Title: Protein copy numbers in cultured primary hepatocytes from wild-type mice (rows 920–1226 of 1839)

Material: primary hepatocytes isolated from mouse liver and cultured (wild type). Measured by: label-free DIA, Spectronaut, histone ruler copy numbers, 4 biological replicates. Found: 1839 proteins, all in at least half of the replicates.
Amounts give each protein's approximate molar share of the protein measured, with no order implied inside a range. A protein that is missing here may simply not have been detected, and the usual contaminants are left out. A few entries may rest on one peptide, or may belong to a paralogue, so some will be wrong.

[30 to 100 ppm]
  ATP-binding cassette sub-family B member 10, mitochondrial (Abcb10)
  ATP-binding cassette sub-family C member 2 (Abcc2)
  ATP-binding cassette sub-family F member 1 (Abcf1)
  Long-chain-fatty-acid--CoA ligase 4 (Acsl4)
  All-trans-retinol dehydrogenase [NAD(+)] ADH4 (Adh4)
  Kynurenine formamidase (Afmid)
  S-adenosylhomocysteine hydrolase-like protein 1 (Ahcyl1)
  1,5-anhydro-D-fructose reductase (Akr1e2)
  Delta-1-pyrroline-5-carboxylate synthase (Aldh18a1)
  Mitochondrial 10-formyltetrahydrofolate dehydrogenase (Aldh1l2)
  Dolichyl-phosphate beta-glucosyltransferase (Alg5)
  AP-1 complex subunit gamma-1 (Ap1g1)
  Aquaporin-1 (Aqp1)
  Aspartyl/asparaginyl beta-hydroxylase (Asph)
  Ubiquitin-like-conjugating enzyme ATG3 (Atg3)
  Endoplasmic reticulum transmembrane helix translocase (Atp13a1)
  V-type proton ATPase subunit C 1 (Atp6v1c1)
  V-type proton ATPase subunit H (Atp6v1h)
  BRCA2 and CDKN1A-interacting protein (Bccip)
  Bcl-2-like protein 13 (Bcl2l13)
  Craniofacial development protein 1 (Cfdp1)
  Methylosome subunit pICln (Clns1a)
  Mitochondrial disaggregase (Clpb)
  Putative lipid scramblase CLPTM1 (Clptm1)
  Cordon-bleu protein-like 1 (Cobll1)
  Catechol O-methyltransferase domain-containing protein 1 (Comtd1)
  Coatomer subunit gamma-2 (Copg2)
  COP9 signalosome complex subunit 5 (Cops5)
  Ubiquinone biosynthesis protein COQ4 homolog, mitochondrial (Coq4)
  Cytochrome c oxidase subunit 7A-related protein, mitochondrial (Cox7a2l)
  Dipeptidyl peptidase 1 (Ctsc)
  Dynactin subunit 2 (Dctn2)
  DDRGK domain-containing protein 1 (Ddrgk1)
  ATP-dependent RNA helicase DDX18 (Ddx18)
  Diablo IAP-binding mitochondrial protein (Diablo)
  DnaJ homolog subfamily C member 5 (Dnajc5)
  Dolichol-phosphate mannosyltransferase subunit 3 (Dpm3)
  Deoxyuridine 5'-triphosphate nucleotidohydrolase (Dut)
  Selenocysteine-specific elongation factor (Eefsec)
  Translation initiation factor eIF2B subunit alpha (Eif2b1)
  Eukaryotic translation initiation factor 2B, subunit 3 (Eif2b3)
  Very long chain fatty acid elongase 5 (Elovl5)
  Echinoderm microtubule-associated protein-like 2 (Eml2)
  Electron transfer flavoprotein regulatory factor 1 (Etfrf1)
  Protein FAM210A (Fam210a)
  Protein FAM210B, mitochondrial (Fam210b)
  Ferredoxin-2, mitochondrial (Fdx2)
  Peptidyl-prolyl cis-trans isomerase FKBP8 (Fkbp8)
  FAD synthase (Flad1)
  RNA-binding protein FXR1 (Fxr1)
  Galactose-1-phosphate uridylyltransferase (Galt)
  Bifunctional UDP-N-acetylglucosamine 2-epimerase/N-acetylmannosamine kinase (Gne)
  Guanine nucleotide-binding protein-like 3 (Gnl3)
  COP9 signalosome complex subunit 1 (Gps1)
  Progranulin (Grn)
  Glutathione S-transferase Mu 4 (Gstm4)
  Glutathione S-transferase Mu 7 (Gstm7)
  HCLS1-associated protein X-1 (Hax1)
  Holocytochrome c-type synthase (Hccs)
  Haloacid dehalogenase-like hydrolase domain-containing 5 (Hdhd5)
  Porphobilinogen deaminase (Hmbs)
  Serine protease HTRA2, mitochondrial (Htra2)
  Iron-sulfur cluster assembly factor IBA57, mitochondrial (Iba57)
  Intercellular adhesion molecule 1 (Icam1)
  Scaffold protein ILK (Ilk)
  Iron-sulfur cluster assembly 2 homolog, mitochondrial (Isca2)
  Ragulator complex protein LAMTOR3 (Lamtor3)
  Lipase maturation factor 1 (Lmf1)
  Leucine-rich repeat-containing protein 47 (Lrrc47)
  U6 snRNA-associated Sm-like protein LSm5 (Lsm5)
  m-AAA protease-interacting protein 1, mitochondrial (Maip1)
  Mannosyl-oligosaccharide 1,2-alpha-mannosidase IA (Man1a1)
  Methionine adenosyltransferase 2 subunit beta (Mat2b)
  Muscleblind-like protein 1 (Mbnl1)
  Malonyl-CoA-acyl carrier protein transacylase, mitochondrial (Mcat)
  LRP chaperone MESD (Mesd)
  Molybdenum cofactor biosynthesis protein 1 (Mocs1)
  Large ribosomal subunit protein uL1m (Mrpl1)
  Large ribosomal subunit protein uL16m (Mrpl16)
  Large ribosomal subunit protein uL18m (Mrpl18)
  Large ribosomal subunit protein bL20m (Mrpl20)
  Large ribosomal subunit protein bL34m (Mrpl34)
  Large ribosomal subunit protein mL38 (Mrpl38)
  Large ribosomal subunit protein mL39 (Mrpl39)
  Large ribosomal subunit protein mL44 (Mrpl44)
  Large ribosomal subunit protein mL49 (Mrpl49)
  Large ribosomal subunit protein mL62 (Mrpl58)
  Small ribosomal subunit protein uS10m (Mrps10)
  Small ribosomal subunit protein uS11m (Mrps11)
  Small ribosomal subunit protein uS15m (Mrps15)
  Small ribosomal subunit protein mS40 (Mrps18b)
  Small ribosomal subunit protein uS2m (Mrps2)
  Small ribosomal subunit protein mS31 (Mrps31)
  Small ribosomal subunit protein mS35 (Mrps35)
  Cytochrome c oxidase subunit 3 (mt-Co3)
  Cytochrome b (Mt-Cyb)
  Unconventional myosin-XVIIIa (Myo18a)
  N-alpha-acetyltransferase 10 (Naa10)
  N-alpha-acetyltransferase 15, NatA auxiliary subunit (Naa15)
  N-acetylglutamate synthase, mitochondrial (Nags)
  N-acetylneuraminate-9-phosphate synthase (Nans)
  NADH dehydrogenase [ubiquinone] 1 alpha subcomplex subunit 4-like 2 (Ndufa4l2)
  MKI67 FHA domain-interacting nucleolar phosphoprotein (Nifk)
  60S ribosome subunit biogenesis protein NIP7 homolog (Nip7)
  Protein NipSnap homolog 2 (Nipsnap2)
  Vesicle-fusing ATPase (Nsf)
  Cytosolic 5'-nucleotidase 3A (Nt5c3a)
  Nuclear ubiquitous casein and cyclin-dependent kinase substrate 1 (Nucks1)
  Mitochondrial coenzyme A diphosphatase NUDT8 (Nudt8)
  Protein kinase C and casein kinase II substrate protein 3 (Pacsin3)
  Peflin (Pef1)
  Peroxisomal membrane protein 11C (Pex11g)
  Peroxisomal biogenesis factor 3 (Pex3)
  Phosphatidylinositol transfer protein alpha isoform (Pitpna)
  Group XIIB secretory phospholipase A2-like protein (Pla2g12b)
  Phospholipase A-2-activating protein (Plaa)
  Polyribonucleotide nucleotidyltransferase 1, mitochondrial (Pnpt1)
  Serine/threonine-protein phosphatase 2A 55 kDa regulatory subunit B alpha isoform (Ppp2r2a)
  Pre-mRNA-processing-splicing factor 8 (Prpf8)
  Transcriptional regulator protein Pur-beta (Purb)
  Ras-related protein Rab-5B (Rab5b)
  Ras-related protein Rab-8A (Rab8a)
  Geranylgeranyl transferase type-2 subunit alpha (Rabggta)
  RNA-binding protein 47 (Rbm47)
  RNA-binding protein with multiple splicing 2 (Rbpms2)
  GTP-binding protein Rheb (Rheb)
  Rho-related GTP-binding protein RhoG (Rhog)
  Mitochondrial Rho GTPase 1 (Rhot1)
  Large ribosomal subunit protein uL30-like 1 (Rpl7l1)
  Protein S100-A1 (S100a1)
  Histone deacetylase complex subunit SAP18 (Sap18)
  Sec1 family domain-containing protein 1 (Scfd1)
  Protein SCO2 homolog, mitochondrial (Sco2)
  Secernin-3 (Scrn3)
  Epimerase family protein SDR39U1 (Sdr39u1)
  Selenoprotein F (Selenof)
  Alpha-1-antitrypsin 1-1 (Serpina1a/Serpina1c)
  Plasminogen activator inhibitor 1 (Serpine1)
  Sideroflexin-5 (Sfxn5)
  NAD-dependent protein deacylase sirtuin-5, mitochondrial (Sirt5)
  Hepatic sodium/bile acid cotransporter (Slc10a1)
  Peroxisomal membrane protein PMP34 (Slc25a17)
  Mitochondrial adenyl nucleotide antiporter SLC25A25 (Slc25a25)
  Solute carrier family 2, facilitated glucose transporter member 2 (Slc2a2)
  Sodium-coupled neutral amino acid transporter 3 (Slc38a3)
  U5 small nuclear ribonucleoprotein 200 kDa helicase (Snrnp200)
  Signal recognition particle 19 kDa protein (Srp19)
  Signal recognition particle receptor subunit alpha (Srpra)
  ATP-dependent RNA helicase SUPV3L1, mitochondrial (Supv3l1)
  Synaptophysin-like protein 1 (Sypl1)
  Thimet oligopeptidase (Thop1)
  Thyroid hormone-inducible hepatic protein (Thrsp)
  Transmembrane protein 160 (Tmem160)
  Thioredoxin-related transmembrane protein 2 (Tmx2)
  Protein disulfide-isomerase TMX3 (Tmx3)
  Transportin-1 (Tnpo1)
  Mitochondrial import receptor subunit TOM7 homolog (Tomm7)
  Torsin-1A-interacting protein 1 (Tor1aip1)
  tRNA methyltransferase 10 homolog C (Trmt10c)
  CCA tRNA nucleotidyltransferase 1, mitochondrial (Trnt1)
  Thiosulfate sulfurtransferase/rhodanese-like domain-containing protein 3 (Tstd3)
  Ubiquitin-conjugating enzyme E2 G2 (Ube2g2)
  Ubiquitin domain-containing protein UBFD1 (Ubfd1)
  UBX domain-containing protein 4 (Ubxn4)
  Ubiquitin recognition factor in ER-associated degradation protein 1 (Ufd1)
  E3 UFM1-protein ligase 1 (Ufl1)
  Ufm1-specific protease 2 (Ufsp2)
  UDP-glucuronosyltransferase 3A1 (Ugt3a1)
  WD repeat-containing protein 61 (Wdr61)
  Xaa-Pro aminopeptidase 1 (Xpnpep1)
  Exportin-1 (Xpo1)
  BUB3-interacting and GLEBS motif-containing protein ZNF207 (Znf207)

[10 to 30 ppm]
  Peroxisomal acyl-coenzyme A oxidase 3 (Acox3)
  Actin-like protein 6A (Actl6a)
  ADP-dependent glucokinase (Adpgk)
  ADP-ribosylhydrolase ARH3 (Adprs)
  Mitochondrial inner membrane m-AAA protease component AFG3L1 (Afg3l1)
  Protein AMBP (Ambp)
  Acidic leucine-rich nuclear phosphoprotein 32 family member E (Anp32e)
  AP-3 complex subunit beta-1 (Ap3b1)
  AP-3 complex subunit delta-1 (Ap3d1)
  ADP-ribosylation factor-like protein 3 (Arl3)
  Armadillo repeat-containing protein 1 (Armc1)
  Ubiquitin-like modifier-activating enzyme ATG7 (Atg7)
  V-type proton ATPase subunit D (Atp6v1d)
  ATP synthase mitochondrial F1 complex assembly factor 2 (Atpaf2)
  Ataxin-2 (Atxn2)
  BolA-like protein 3 (Bola3)
  Ribosome biogenesis protein BOP1 (Bop1)
  Ribosome biogenesis protein BRX1 homolog (Brix1)
  Calcium-binding protein 39 (Cab39)
  Mitochondrial potassium channel (Ccdc51)
  Cyclin-dependent kinase 5 (Cdk5)
  CDK5 regulatory subunit-associated protein 3 (Cdk5rap3)
  Cysteine dioxygenase type 1 (Cdo1)
  Protein cornichon homolog 4 (Cnih4)
  Collagen alpha-1(I) chain (Col1a1)
  COMM domain-containing protein 2 (Commd2)
  Heme A synthase COX15 (Cox15)
  Cullin-1 (Cul1)
  Deoxyguanosine kinase, mitochondrial (Dguok)
  Exosome complex exonuclease RRP44 (Dis3)
  Cytoplasmic dynein 1 intermediate chain 2 (Dync1i2)
  Evolutionarily conserved signaling intermediate in Toll pathway, mitochondrial (Ecsit)
  Translation initiation factor eIF2B subunit beta (Eif2b2)
  Epidermal growth factor receptor substrate 15 (Eps15)
  Prothrombin (F2)
  Protein FAM98A (Fam98a)
  Four and a half LIM domains protein 3 (Fhl3)
  Acyl-coenzyme A diphosphatase FITM2 (Fitm2)
  Ribosome-releasing factor 2, mitochondrial (Gfm2)
  Gasdermin-D (Gsdmdc1)
  General transcription factor IIF subunit 2 (Gtf2f2)
  Guanylate kinase (Guk1)
  Hepatoma-derived growth factor-related protein 2 (Hdgfl2)
  Heterochromatin protein 1-binding protein 3 (Hp1bp3)
  Inactive hydroxysteroid dehydrogenase-like protein 1 (Hsdl1)
  Immunoglobulin-binding protein 1 (Igbp1)
  Importin-4 (Ipo4)
  Isochorismatase domain-containing protein 2B (Isoc2b)
  IST1 homolog (Ist1)
  Kinesin family member 13B (Kif13b)
  La-related protein 1 (Larp1)
  La-related protein 4 (Larp4)
  Lipid droplet-associated hydrolase (Ldah)
  Lipoyl synthase, mitochondrial (Lias)
  Protein MAK16 homolog (Mak16)
  Magnesium-dependent phosphatase 1 (Mdp1)
  Melanoma inhibitory activity protein 2 (Mia2)
  Transport and Golgi organization protein 1 homolog (Mia3)
  Mitochondrial intermediate peptidase (Mipep)
  Motile sperm domain-containing protein 2 (Mospd2)
  Large ribosomal subunit protein uL2m (Mrpl2)
  Large ribosomal subunit protein bL27m (Mrpl27)
  Large ribosomal subunit protein uL30m (Mrpl30)
  Large ribosomal subunit protein bL33m (Mrpl33)
  Large ribosomal subunit protein mL48 (Mrpl48)
  Small ribosomal subunit protein uS14m (Mrps14)
  Small ribosomal subunit protein mS25 (Mrps25)
  Small ribosomal subunit protein mS33 (Mrps33)
  Mitochondrial fission regulator 1-like (Mtfr1l)
  Unconventional myosin-VI (Myo6)
  Nicastrin (Ncstn)
  Neurolysin, mitochondrial (Nln)
  Nucleoside diphosphate kinase 3 (Nme3)
  Nuclear pore complex protein Nup155 (Nup155)
  Nuclear pore complex protein Nup93 (Nup93)
  Mitochondrial inner membrane protein OXA1L (Oxa1l)
  Oxidoreductase NAD-binding domain-containing protein 1 (Oxnad1)
  Palladin (Palld)
  Presenilin-associated rhomboid-like protein, mitochondrial (Parl)
  Protein-L-isoaspartate(D-aspartate) O-methyltransferase (Pcmt1)
  2',5'-phosphodiesterase 12 (Pde12)
  Xaa-Pro dipeptidase (Pepd)
  Pescadillo homolog (Pes1)
  Peroxisomal targeting signal 1 receptor (Pex5)
  Prefoldin subunit 6 (Pfdn6)
  GPI-anchor transamidase component PIGS (Pigs)
  DNA-directed RNA polymerases I, II, and III subunit RPABC1 (Polr2e)
  DNA-directed RNA polymerases I, II, and III subunit RPABC3 (Polr2h)
  Liprin-beta-1 (Ppfibp1)
  Protein phosphatase 1F (Ppm1f)
  5'-AMP-activated protein kinase subunit beta-1 (Prkab1)
  Interferon-inducible double-stranded RNA-dependent protein kinase activator A (Prkra)
  Proteasome assembly chaperone 1 (Psmg1)
  Serine/threonine-protein phosphatase 2A activator (Ptpa)
  Probable peptidyl-tRNA hydrolase (Ptrh1)
  Pseudouridylate synthase 1 homolog (Pus1)
  GEL complex subunit OPTI (Rab5if)
  Replication factor C subunit 2 (Rfc2)
  Serine/threonine-protein kinase RIO3 (Riok3)
  Ras-related GTP-binding protein A (Rraga)
  Ras-related GTP-binding protein C (Rragc)
  Protein adenylyltransferase SelO, mitochondrial (Selenoo)
  Serine hydrolase-like protein (Serhl)
  NAD-dependent protein deacetylase sirtuin-3 (Sirt3)
  Solute carrier family 22 member 18 (Slc22a18)
  Solute carrier family 25 member 16 (Slc25a16)
  UDP-N-acetylglucosamine transporter (Slc35a3)
  Vacuolar-sorting protein SNF8 (Snf8)
  Sorting nexin-9 (Snx9)
  FACT complex subunit SSRP1 (Ssrp1)
  CMP-N-acetylneuraminate-beta-galactosamide-alpha-2,3-sialyltransferase 1 (St3gal1)
  Syntaxin-11 (Stx11)
  TBC1 domain family member 15 (Tbc1d15)
  Tubulin-specific chaperone cofactor E-like protein (Tbcel)
  Transcription elongation factor, mitochondrial (Tefm)
  Trimeric intracellular cation channel type B (Tmem38b)
  Mitochondrial import receptor subunit TOM20 homolog (Tomm20)
  Tumor protein p63-regulated gene 1-like protein (Tprg1l)
  Transformer-2 protein homolog alpha (Tra2a)
  TraB domain-containing protein (Trabd)
  Tetratricopeptide repeat protein 36 (Ttc36)
  UDP-N-acetylhexosamine pyrophosphorylase-like protein 1 (Uap1l1)
  Ubiquitin-like modifier-activating enzyme 5 (Uba5)
  Ubiquitin-conjugating enzyme E2 variant 2 (Ube2v2)
  Vacuolar protein sorting-associated protein 26B (Vps26b)
  Vacuolar protein-sorting-associated protein 36 (Vps36)
  WD repeat-containing protein 43 (Wdr43)
  Methylosome protein WDR77 (Wdr77)
  WD repeat domain phosphoinositide-interacting protein 2 (Wipi2)
  Xaa-Pro aminopeptidase 3 (Xpnpep3)
  Exportin-7 (Xpo7)
  ATP-dependent zinc metalloprotease YME1L1 (Yme1l1)
  Protein archease (Zbtb8os)
  Zinc finger CCCH domain-containing protein 15 (Zc3h15)
  Zinc finger protein 593 (Znf593)